# Canis lupus ABCB7 ATP binding cassette subfamily B member 7

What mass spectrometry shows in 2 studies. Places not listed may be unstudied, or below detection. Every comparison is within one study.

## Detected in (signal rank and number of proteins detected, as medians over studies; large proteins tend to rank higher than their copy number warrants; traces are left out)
- endothelial colony-forming cells	no. 4300 of 7200 (1 study)

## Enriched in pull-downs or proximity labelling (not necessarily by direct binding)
- claudin 10b pull-down vs GFP alone, in anti-GFP pull-downs from MDCK-C7 cells expressing tagged human claudins or GFP: 2.3x (n=4)
- claudin 12 pull-down vs GFP alone, in anti-GFP pull-downs from MDCK-C7 cells expressing tagged human claudins or GFP: 2.4x (n=4)
- claudin 5 pull-down vs GFP alone, in anti-GFP pull-downs from MDCK-C7 cells expressing tagged human claudins or GFP: 2.1x (n=4)